**Equus caballus MFAP2, Microfibril associated protein 2**

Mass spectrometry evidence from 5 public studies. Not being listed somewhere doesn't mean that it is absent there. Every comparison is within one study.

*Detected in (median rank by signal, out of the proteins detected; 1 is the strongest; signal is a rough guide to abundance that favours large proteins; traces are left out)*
• left atrium	no. 610 of 3100 (3 studies, 540 to 2800)
• superficial digital flexor tendon	no. 790 of 4600 (1 study)
• common digital extensor tendon	no. 780 of 3800 (1 study)
• deep digital flexor tendon	no. 780 of 3900 (1 study)
• right atrium	no. 740 of 3000 (1 study)
• articular cartilage	no. 740 of 3000 (1 study)
• left ventricle	no. 1700 of 3600 (2 studies, 540 to 2800)
• right ventricle	no. 2900 of 4600 (1 study)